CELE_W05F2.3 (Transmembrane protein) in Caenorhabditis elegans

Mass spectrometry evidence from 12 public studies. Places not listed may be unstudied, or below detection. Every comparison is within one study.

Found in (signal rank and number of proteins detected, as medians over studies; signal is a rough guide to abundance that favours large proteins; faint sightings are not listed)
• whole organism  rank 1500 of 4800 (4 studies, 1100 to 2700)
• gonad  rank 1700 of 2500 (1 study)
• whole animal  rank 2700 of 6000 (1 study)
• whole body  rank 2500 of 5100 (3 studies, 2000 to 2900)

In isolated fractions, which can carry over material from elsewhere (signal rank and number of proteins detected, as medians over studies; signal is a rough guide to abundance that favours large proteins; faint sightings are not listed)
• whole animal, polysomes  rank 690 of 2900 (1 study)

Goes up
• whole adult C. elegans worms | day 5 vs day 1 of adulthood, wild type | 2.6× (n=4)
• whole adult C. elegans worms | day 15 vs day 1 of adulthood, wild type | 2.8× (n=4)
• whole adult Caenorhabditis elegans worms fed E. coli HT115 | adult day 12 vs adult day 2, both control RNAi | 1.6× (n=5)
• 1-day-old adult Caenorhabditis elegans wild-type worms | cisplatin (300 ug/ml, 6 h) vs untreated | 1.9× (n=4)

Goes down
• whole adult Caenorhabditis elegans worms fed E. coli HT115 | ncl-1 RNAi vs control RNAi at adult day 12 | 1.7× (n=5)

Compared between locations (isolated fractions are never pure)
• Caenorhabditis elegans | gonad vs intestine, tissue pooled from five worms | 6.4× higher (n=4)